## I79_015375 (Plectin-1), Cricetulus griseus

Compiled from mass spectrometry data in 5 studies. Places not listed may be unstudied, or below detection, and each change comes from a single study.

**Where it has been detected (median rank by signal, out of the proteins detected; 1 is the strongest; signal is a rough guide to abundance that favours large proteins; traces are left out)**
CHO-K1GS cells [rank 130 of 4700 (1 study)]
CHO-K1 cells [rank 310 of 4400 (3 studies, 280 to 370)]

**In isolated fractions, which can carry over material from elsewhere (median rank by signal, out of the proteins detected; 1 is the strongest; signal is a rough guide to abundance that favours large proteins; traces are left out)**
CHO cells, subcellular fractions pooled [rank 450 of 4600 (1 study)]
CHO cells, culture medium [rank 380 of 1400 (1 study)]